# Dehydroascorbate reductase (A0A3B5YRG3), Triticum aestivum

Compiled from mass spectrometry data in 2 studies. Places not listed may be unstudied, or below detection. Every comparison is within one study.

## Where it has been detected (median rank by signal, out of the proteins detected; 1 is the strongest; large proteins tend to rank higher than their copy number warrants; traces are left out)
leaf	no. 2500 of 4100 (1 study)

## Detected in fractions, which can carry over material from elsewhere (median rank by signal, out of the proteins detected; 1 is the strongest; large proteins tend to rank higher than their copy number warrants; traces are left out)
grain flour, albumin/globulin extract	no. 130 of 530 (1 study)

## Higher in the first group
drought (20% PEG-6000, 8 days) vs control, in leaves of hydroponically grown wheat seedlings (cultivar Leningradskaya 6): 1.5× (n=3)